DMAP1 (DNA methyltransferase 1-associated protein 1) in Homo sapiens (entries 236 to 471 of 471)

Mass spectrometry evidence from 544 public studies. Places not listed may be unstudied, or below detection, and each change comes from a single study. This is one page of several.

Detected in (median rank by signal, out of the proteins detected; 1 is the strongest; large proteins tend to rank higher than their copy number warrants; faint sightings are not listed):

induced pluripotent stem cells; #3800 of 7800 (11 studies, middle half 3100 to 4100)
MM6 cells; #3300 of 5900 (1 study)
A2780 cells; #3700 of 7300 (3 studies, 3100 to 3700)
memory T cells; #3200 of 5500 (1 study)
pancreatic neuroendocrine neoplasm; #3600 of 7000 (1 study)
ME-1 cells; #3300 of 5800 (1 study)
RPE1 cells; #3100 of 5100 (2 studies, 2700 to 3500)
breast tumor; #3000 of 4700 (4 studies, 1900 to 4300)
hESC-derived organoids; #3700 of 7200 (1 study)
EBC-1 cells; #3700 of 7100 (1 study)
HK-2 cells (Homo sapiens with Severe acute respiratory syndrome coronavirus 2); #2900 of 4300 (1 study)
A431 cells; #3900 of 7900 (1 study)
SCC13 cells; #2900 of 4400 (1 study)
T47D cells; #3600 of 6900 (1 study)
cortical organoids; #3400 of 6100 (1 study)
RH36 cells; #2900 of 4300 (1 study)
PNT1A cells; #3200 of 5300 (1 study)
colorectal adenoma; #3500 of 6300 (2 studies, 2100 to 4800)
CD34+ bone marrow cells; #2800 of 4100 (1 study)
EOL-1 cells; #3400 of 5900 (1 study)
renal proximal tubular epithelial cells (Homo sapiens with BK polyomavirus); #3800 of 7500 (1 study)
dermal microvascular endothelial cells; #3600 of 6700 (2 studies, 3400 to 3800)
OCI-AML2 cells; #3200 of 5200 (2 studies, 2900 to 3500)
OECM-1 cells; #3600 of 6700 (1 study)
Mast97 cells; #4100 of 8700 (1 study)
Caco-2 cells (Homo sapiens with Severe acute respiratory syndrome coronavirus 2); #3500 of 6100 (2 studies, 3000 to 4000)
KM12SM cells; #3600 of 6700 (1 study)
brain; #3300 of 5500 (2 studies, 2600 to 4000)
renal proximal tubular epithelial cells; #3900 of 7500 (1 study)
Ewing sarcoma xenograft tumors (Homo sapiens with Mus musculus); #3300 of 5600 (1 study)
ovarian clear cell carcinoma cells; #3500 of 6100 (1 study)
MDA-MB-231 cells; #3600 of 6400 (13 studies, middle half 3300 to 3900)
SUM159PT cells; #3700 of 6800 (2 studies, 2700 to 4700)
LS1034 cells; #4000 of 7900 (1 study)
ES-2 cells; #3100 of 4800 (1 study)
RKO cells; #3800 of 7000 (5 studies, 2600 to 4300)
Calu-3 cells (Homo sapiens with Severe acute respiratory syndrome coronavirus 2); #3900 of 7400 (3 studies, 2400 to 4700)
THP-1 macrophages; #3400 of 5600 (3 studies, 2700 to 3800)
PLB-985 cells; #3500 of 5900 (1 study)
lung adenocarcinoma cells; #3800 of 7100 (2 studies, 2400 to 5300)
KM12L4a cells; #3400 of 5600 (1 study)
IGROV1 cells; #3300 of 5200 (1 study)
THP-1 macrophages (Homo sapiens with Vaccinia virus); #3900 of 7200 (1 study)
QBI-293 cells; #3800 of 7000 (1 study)
vertebra bone marrow; #3400 of 5400 (1 study)
AsPC-1 cells; #3800 of 6700 (1 study)
NB4 cells; #3600 of 6000 (1 study)
MCF10A cells; #3900 of 7300 (4 studies, 2900 to 4800)
KURAMOCHI cells; #3300 of 5100 (1 study)
HUVEC; #4300 of 8500 (3 studies, 4100 to 5400)
OV81.2 cells; #3900 of 7200 (1 study)
KG-1 cells; #3600 of 6000 (1 study)
A549 cells (Homo sapiens with Human adenovirus C serotype 5); #3500 of 5600 (1 study)
Calu-3 cells; #4000 of 7400 (2 studies, 3500 to 4500)
GAMG cells; #4000 of 7400 (1 study)
dermal fibroblasts; #3800 of 6400 (3 studies, 3500 to 5500)
ML-2 cells; #3600 of 5800 (1 study)
RCC4 cells; #3800 of 6300 (1 study)
lung; #4700 of 9800 (2 studies, 3900 to 5400)
HEL92.1.7 cells; #3600 of 5800 (1 study)
pancreas; #3800 of 6200 (1 study)
tumor; #3800 of 6200 (1 study)
urothelial cells; #4200 of 7500 (1 study)
mesenchymal stem cells; #4000 of 6900 (2 studies, 3300 to 4700)
PL-21 cells; #3600 of 5700 (1 study)
SW480 cells; #4000 of 6900 (7 studies, 2700 to 4400)
stem cell-derived cerebral organoids; #3600 of 5600 (1 study)
SKM-1 cells; #3700 of 6000 (1 study)
LGG275 astrocytoma cells; #3500 of 5300 (1 study)
induced neurons; #4200 of 7600 (3 studies, 1400 to 4300)
urothelial cells (Homo sapiens with BK polyomavirus); #4200 of 7500 (1 study)
KG-1a cells; #3800 of 6000 (1 study)
NCI-H2030 cells; #3900 of 6200 (1 study)
Flp-In 293 cells; #4300 of 7700 (1 study)
hTERT RPE-1 cells; #4300 of 7800 (2 studies, 3800 to 4800)
articular chondrocytes; #4200 of 7200 (1 study)
THP-1 cells (Homo sapiens with Semliki Forest virus); #3400 of 4900 (1 study)
MelJuSo cells; #4000 of 6700 (1 study)
JeKo-1 cells; #3700 of 5500 (1 study)
pelvis bone marrow; #3700 of 5500 (1 study)
Mono-Mac-6 cells; #3800 of 6000 (1 study)
pancreatic tumor; #4500 of 8200 (2 studies, 3800 to 5200)
A-498 cells; #4300 of 7400 (1 study)
SD-1 cells; #3800 of 5700 (1 study)
HEK293T cells (Homo sapiens with Severe acute respiratory syndrome coronavirus 2); #3600 of 5200 (1 study)
prostate cancer organoids; #4200 of 7100 (1 study)
OCI-AML5 cells; #3900 of 5900 (1 study)
WM239A cells; #4300 of 7200 (1 study)
LNCaP cells; #4100 of 6400 (4 studies, 2600 to 4600)
liver metastasis; #4200 of 7000 (1 study)
HCT-15 cells; #3700 of 5400 (1 study)
iPSC-derived astrocytes; #3700 of 5200 (1 study)
osteoblasts; #4300 of 7100 (1 study)
SIG-M5 cells; #3900 of 5800 (1 study)
MEG-01 cells; #4400 of 7300 (2 studies, 4300 to 4400)
SET-2 cells; #3900 of 5900 (1 study)
endothelial colony forming cells; #4700 of 8300 (1 study)
bone marrow mesenchymal stem cells; #4300 of 7100 (1 study)
SKOV3-IP1 cells; #4100 of 6300 (1 study)
intestinal organoid monolayers (Homo sapiens with microbial community); #4100 of 6300 (1 study)
glioblastoma cells; #4800 of 8700 (2 studies, 3200 to 6400)
pericytes; #4200 of 6500 (1 study)
adrenal gland; #4300 of 6900 (2 studies, 4300 to 4400)
mesangial cells; #4300 of 6800 (1 study)
kidney; #4200 of 6400 (1 study)
pericytes (Homo sapiens with Severe acute respiratory syndrome coronavirus 2); #4200 of 6500 (1 study)
EGI-1 cells; #4000 of 5800 (1 study)
DU145 cells; #4100 of 6000 (1 study)
pericytes (Homo sapiens with Human immunodeficiency virus 1 with Severe acute respiratory syndrome coronavirus 2); #4300 of 6500 (1 study)
fibroblasts (Homo sapiens with Human betaherpesvirus 5); #4400 of 6900 (1 study)
induced hepatocytes; #4100 of 5900 (1 study)
transplanted colon organoids; #4400 of 6700 (1 study)
IMR-90 cells; #4700 of 7500 (1 study)
D283 Med cells; #5300 of 9600 (1 study)
BE(2)-C cells; #4700 of 7400 (1 study)
kidney tubular epithelial cells; #5300 of 9200 (1 study)
HFFF2 cells (Homo sapiens with Human betaherpesvirus 5); #4600 of 6800 (1 study)
cholangiocytes; #4800 of 7500 (1 study)
placenta barrier model; #4700 of 7200 (1 study)
lentoid bodies; #5200 of 8700 (1 study)
liver sinusoidal endothelial cells; #4700 of 6800 (1 study)
colorectal tumor; #5700 of 10000 (1 study)
microglia; #5000 of 7200 (1 study)
prefrontal cortex; #5500 of 8500 (1 study)
iPSC-derived macrophages; #5900 of 9100 (1 study)
brain endothelial cells; #5800 of 8500 (1 study)
aortic endothelial cells; #5900 of 8600 (1 study)
kidney endothelial cells; #5900 of 8500 (1 study)

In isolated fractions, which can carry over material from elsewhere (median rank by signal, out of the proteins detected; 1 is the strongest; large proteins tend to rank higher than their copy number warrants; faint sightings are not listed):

REH cells, nucleus; #360 of 1400 (1 study)
Huh7 cells, nucleus; #840 of 4200 (1 study)
U2OS cells, chromatin; #780 of 3600 (2 studies, 750 to 820)
HEK293 cells, Sarkosyl-soluble fraction; #840 of 3300 (1 study)
HEK293F cells, nucleus; #1000 of 5100 (1 study)
HEK293 cells, chromatin; #1000 of 4500 (1 study)
HEK293T cells, REEP5-positive ER membrane vesicles; #1000 of 3700 (1 study)
foreskin fibroblasts, nucleus; #1200 of 4500 (1 study)
glioblastoma cells, mitochondria-associated membranes; #2200 of 7500 (1 study)
engineered vascular tissue, ECM-enriched extract (guanidine); #2300 of 7800 (1 study)

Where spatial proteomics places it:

chromatin; U2OS cells, CFBE41o- cells, A549 cells
nucleus; NCI-H1568 cells, NCI-H1975 cells, HEK293 cells, iNeurons
nucleus, including speckles; HCC827 cells, NCI-H322 cells

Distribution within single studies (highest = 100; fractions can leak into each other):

embryoid bodies 100, induced pluripotent stem cells 76, foreskin fibroblasts 52
induced pluripotent stem cells 100, iPSC-derived endothelial cells 17, HUVEC 13
SW1990 cells 100, MIA PaCa-2 cells 58, PANC-1 cells 51, AsPC-1 cells 44, down to HPAC cells 21
PH5CH-LTm cells 100, PH5CM-LTb1 cells 96, HuH-1 cells 93, Huh7 cells 86, down to PLC/PRF/5 cells 48
fractions of neural stem cells: nucleus 100, whole 18, cytosol 8
fractions of HEK293T cells: REEP5-positive ER membrane vesicles 100, microsomes 30, whole 23

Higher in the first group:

crude chromatin fraction of human HEK293 cells; heat shock vs control: 1.7x (n=3)
crude chromatin fraction of human HEK293 cells; heat shock followed by recovery vs control: 1.5x (n=3)
human FreeStyle 293-F (HEK293) suspension cells; AAV5 triple transfection (72 h) vs mock transfection: 4.1x (n=3)
human HEK293T cells; chronic heat stress 39 °C for 1 day vs 37 °C, wild type: 1.7x (n=3)
human HEK293T cells; cPDS vs untreated: 1.5x (n=5)
human induced pluripotent stem cells 201B7 vs human dermal fibroblasts HDF1388 in culture; iPSC 201B7 vs parental dermal fibroblasts: 2.2x (n=3)
human NGN3-inducible iPSC-derived neurons (NGN3m line) differentiated in culture; day 5 vs day 0 of doxycycline-induced NGN3 differentiation: 1.8x (n=3)
human Ff-I01 iPSCs differentiated into hepatocyte-like cells in 2D culture; day 7 of differentiation vs day 0 iPSCs: 1.6x (n=3)
human Ff-I01 iPSCs differentiated into hepatocyte-like cells in 2D culture; day 9 of differentiation vs day 0 iPSCs: 1.8x (n=3)
human Ff-I01 iPSCs differentiated into hepatocyte-like cells in 2D culture; day 11 of differentiation vs day 0 iPSCs: 1.8x (n=3)
human Ff-I01 iPSCs differentiated into hepatocyte-like cells in 2D culture; day 13 of differentiation vs day 0 iPSCs: 1.3x (n=3)
liver tissue from patients with hepatocellular carcinoma; hepatocellular carcinoma tumor vs adjacent non-tumor tissue: 1.6x (n=124)
early-stage non-small cell lung cancer tumours; large cell neuroendocrine carcinoma vs adenocarcinoma: 1.4x (n=10)
extracellular vesicles secreted by human MOLM-14 acute myeloid leukemia cells; 100 nM crenolanib vs DMSO control: 1.5x (n=3)
extracellular vesicles secreted by human MOLM-14 acute myeloid leukemia cells; 10 nM crenolanib plus 50 nM HPI-1 vs DMSO control: 1.6x (n=3)
human U1 promonocytic cells latently infected with HIV-1; DON vs untreated: 1.4x (n=3)
human U1 promonocytic cells latently infected with HIV-1; DON plus prostratin vs untreated: 1.4x (n=3)
human U937 promonocytic cells; DON vs untreated: 1.3x (n=3)

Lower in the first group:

primary B cells isolated from human peripheral blood and cultured; EBV infection (4 days) vs uninfected: 1.6x (n=3)
primary B cells isolated from human peripheral blood and cultured; EBV infection (7 days) vs uninfected: 1.7x (n=3)
primary B cells isolated from human peripheral blood and cultured; EBV infection (14 days) vs uninfected: 1.8x (n=3)
primary B cells isolated from human peripheral blood and cultured; EBV infection (28 days) vs uninfected: 1.7x (n=3)
10-week cortical organoids differentiated from human induced pluripotent stem cells vs human induced pluripotent stem cells (UCLiOO017-A-1 line); cortical organoids (BrainPhys medium) vs undifferentiated iPSCs: 2.6x (n=3)
microdissected parenchymal regions of pancreas from pancreatic ductal adenocarcinoma patients; neoplastic parenchyma vs histologically healthy acinar parenchyma: 9.6x (n=9)
CD34-positive hematopoietic stem cells from mobilized peripheral blood of healthy donors, expanded in vitro; 14 days on 2D polystyrene vs day 0: 1.6x (n=4)
CD34-positive hematopoietic stem cells from mobilized peripheral blood of healthy donors, expanded in vitro; 14 days on 3D PDMS scaffolds vs day 0: 1.8x (n=4)
human HT-1080 cells; PSTK knockout vs wild type, both treated with BSO: 1.6x (n=5)
human Huh7.5 hepatoma cells transduced with lentivirus; Zika virus infection vs mock, in empty-vector control cells: 2x (n=4)
total lysate of human IMR90 lung fibroblasts; replicative senescent vs proliferative: 1.5x (n=4)
human iPSC-derived endothelial cells vs human induced pluripotent stem cells; iPSC-derived endothelial cells (day 21) vs undifferentiated iPSCs: 4.5x (n=3)
NP-40-soluble proteins of human K562 cells; heat shock (0 h recovery) vs mock shock: 1.5x (n=3)
NP-40-soluble proteins of human K562 cells; heat shock (2 h recovery) vs mock shock: 1.3x (n=3)
human MCF7 breast cancer cells; STARD7 shRNA knockdown vs control shRNA: 1.8x (n=3)
human MDA-MB-231 breast cancer cells; palbociclib (7 days) vs DMSO, in serum-containing medium: 2x (n=2)
human MDA-MB-231 breast cancer cells; palbociclib (7 days) vs DMSO, serum-free medium for the last 24 h: 1.9x (n=3)
human MDA-MB-231 triple-negative breast cancer cells; radioresistant vs parental (radiosensitive): 1.6x (n=3)
human PANC-1 pancreatic cancer cells; RMC-7977 (168 h) vs DMSO: 1.6x (n=3)
human ReNcell neural stem cells differentiated into neurons; day 18 vs day 0 of neuronal induction, 2D culture: 1.6x (n=2)
human RPE1 cells arrested in G1 with palbociclib; palbociclib 6 days vs 2 days: 1.4x (n=3)
human RPE1 cells arrested in G1 with palbociclib; palbociclib alone (enlarged) vs palbociclib plus Torin1 for 6 days: 1.3x (n=3)
human RPE1 cells arrested in G1 with palbociclib; enlarged cells vs contact-inhibited cells, both in palbociclib for 6 days: 1.3x (n=3)
human SH-SY5Y neuroblastoma cells; differentiation for 10 days vs undifferentiated, wild type: 1.5x (n=3)
human WI-38 fibroblast cells; aging vs control: 2.1x

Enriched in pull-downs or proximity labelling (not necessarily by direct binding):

engineered vascular tissues (fibrin-based 3D hydrogels) from primary human aortic smooth muscle cells, deglycosylated; guanidine-extracted ECM-enriched fraction vs tissue lysis buffer soluble fraction: 7.3x (n=7)
BioID streptavidin pull-downs of BirA*-GR from human Flp-In T-REx 293 cells vs streptavidin pull-downs of BirA* control from human Flp-In T-REx 293 cells; BirA*-GR pull-down vs BirA* alone, both with dexamethasone: 25x (n=2)
streptavidin pull-downs from human HCT116 cells; base-edited endogenous p53-BirA* fusion vs uncut T2A-BirA* cells (no guide RNA): 27x (n=3)
anti-HA pull-downs from human HEK293 cells; wild-type HA-N-MYC pull-down vs control pull-down: 26x (n=2)
anti-HA pull-downs from human HEK293 cells; P44L HA-N-MYC pull-down vs control pull-down: 54x (n=2)
streptavidin pull-downs of biotinylated proteins from human HEK293T cells; N-terminal BirA-PAX3-FOXO1 proximity labelling vs BirA alone: 2.3x (n=4)
streptavidin pull-downs of biotinylated proteins from human HEK293T cells expressing miniTurbo fusions; MAFG miniTurbo pull-down (DMSO) vs NLS-miniTurbo control: quantified only in MAFG DMSO (n=2)
native mononucleosome chromatin immunoprecipitates from human HEK293T cells; VPS72 antibody IP vs GFP antibody IP: quantified only in VPS72 IP (n=2)
streptavidin pull-downs of biotinylated proteins from human MRC-5/hTERT lung fibroblasts expressing TurboID fusions; IRF9-TurboID vs TurboID-GFP, both with IFN-α2 for 20 min: quantified only in IRF9 20 min (n=3)
streptavidin pull-downs of biotinylated proteins from human MRC-5/hTERT lung fibroblasts expressing TurboID fusions; IRF9-TurboID vs TurboID-GFP, both with IFN-α2 for 120 min: quantified only in IRF9 120 min (n=3)
anti-EVI1 immunoprecipitates from nuclear lysates of human MUTZ3 cells vs IgG control immunoprecipitates from nuclear lysates of human MUTZ3 cells; EVI1 IP vs IgG IP, in 4x PLASS control cells: quantified only in EVI1 IP PLASS (n=3)
streptavidin pull-downs of biotinylated proteins from human RKO cells expressing TurboID-TRIM52 vs streptavidin pull-downs of biotinylated proteins from human RKO cells expressing TurboID-EGFP; TurboID-TRIM52 pull-down vs TurboID-EGFP pull-down, both untreated: 2.1x (n=3)
anti-Flag pull-downs from nuclear extracts of human ST88-14 cells; Flag-EZH2 pull-down vs control pull-down without Flag-EZH2: quantified only in ST88-14 Flag-EZH2 (n=3)
streptavidin pull-downs from human U2OS Flp-In T-REx cells expressing TurboID fusions, induced with tetracycline for 24 h; TurboID-Δ133p53β pull-down vs TurboID alone: 2.1x (n=3)
RIME chromatin pull-downs from human VCaP cells; SUMO2/3 pull-down vs IgG control pull-down, vehicle-treated: quantified only in SUMO DMSO vehicle (n=3)

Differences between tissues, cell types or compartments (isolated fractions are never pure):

Homo sapiens; cancer-associated fibroblasts vs cancer cell lines: 1.6x lower (n=3)
Homo sapiens CD4+ T cells; nucleus vs cytosol, resting cells: 8.4x higher (n=3)
Homo sapiens cultured cells; nucleus vs cytoplasm in mock-infected cells: 29x higher (n=4)
Homo sapiens; fibroblasts vs iPSCs: 1.5x lower (n=3)
Homo sapiens; foreskin fibroblasts vs H9 embryonic stem cells: 1.5x lower (n=3)
Homo sapiens; foreskin fibroblasts vs HS980 embryonic stem cells: 1.5x lower (n=3)
Homo sapiens foreskin fibroblasts; nuclear vs cytoplasmic fraction, mock-infected: 44x higher (n=3)
Homo sapiens HEK293F cells; nuclear fraction vs cytoplasmic fraction: 17x higher (n=4)
Homo sapiens; HUVECs vs iPSCs: 5.1x lower (n=3)
Homo sapiens; hiPS cells vs HEK293 cells, both carrying inducible KRAB-dCas9: 2.3x lower (n=3)
Homo sapiens; KURAMOCHI vs CAOV3 cells: 1.6x lower (n=6)
sorted cells of the IDH1-mutant astrocytoma-derived line LGG275 after growth factor withdrawal; CD44-negative GLAST-negative oligodendrocyte-like cells vs CD44-positive GLAST-positive astrocyte-like cells: 1.7x higher (n=3)
human neural stem cells; nucleus vs whole cell input: 5.5x higher (n=4)
human neural stem cells; nucleus vs cytosol: 11x higher (n=4)
Homo sapiens; hSYN1::dTomato+ neurons vs SOX2::EGFP+ progenitors at day 40: 1.4x higher (n=3)
Homo sapiens; RKO cells vs iPSCs: 1.3x lower (n=3)

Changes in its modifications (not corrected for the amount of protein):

K462 acetylation (Q9NPF5): human HAP1 cells; MS-275 (3 µM, 24 h) vs untreated: 1.7x lower (n=3)
S41 phosphorylation (Q9NPF5): human OVCAR5 ovarian cancer cells; cisplatin for 24 h vs untreated, V5 control cells: 2.7x lower (n=4)
S41 phosphorylation (Q9NPF5): human OVCAR5 ovarian cancer cells; cisplatin for 24 h vs untreated, V5-CT45 cells: 2x lower (n=4)
S454 phosphorylation (Q9NPF5): human NCI-H358 lung cancer cells; MRTX1257 (24 h) vs DMSO: 1.5x lower (n=4)
S454 phosphorylation (Q9NPF5): human SW837 colorectal cancer cells; MRTX1257 (24 h) vs DMSO: 1.5x lower (n=4)
S454 phosphorylation (Q9NPF5): human SW837 colorectal cancer cells; MRTX1257 (72 h) vs DMSO: 1.7x higher (n=4)
T409 phosphorylation (Q9NPF5): human HaCaT cells; 10% serum (10 min) vs untreated: 1.5x higher (n=4)
T409 phosphorylation (Q9NPF5): human pluripotent stem cells differentiating into cerebral organoids; 4 days vs 0 min of differentiation: 1.8x higher (n=4)
T409 phosphorylation (Q9NPF5): human pluripotent stem cells differentiating into cerebral organoids; 8 days vs 0 min of differentiation: 2.2x higher (n=4)
T445 phosphorylation (Q9NPF5): human HCT116 cells; Salmonella infection (30 min) vs uninfected: 1.5x lower (n=3)
T445 phosphorylation (Q9NPF5): human OVCAR5 ovarian cancer cells; cisplatin for 24 h vs untreated, V5-CT45 cells: 2x lower (n=4)
T445 phosphorylation (Q9NPF5): human PANC-1 pancreatic carcinoma cells; vvDD-IL2 vaccinia virus infection vs mock: 1.5x lower (n=4)
T445 phosphorylation (Q9NPF5): human RPE1 epithelial cells; DYRK1B-SFB overexpression (doxycycline, 36 h) vs DYRK1B control line: 1.6x lower (n=2)
T445 phosphorylation (Q9NPF5): human RPE-1 retinal pigment epithelial cells; DYRK1A(WT)-SFB overexpression vs parental: 2.1x lower (n=4)
T445 phosphorylation (Q9NPF5): human RPE-1 retinal pigment epithelial cells; kinase-dead DYRK1A(K188R)-SFB vs wild-type DYRK1A-SFB overexpression: 2.1x higher (n=4)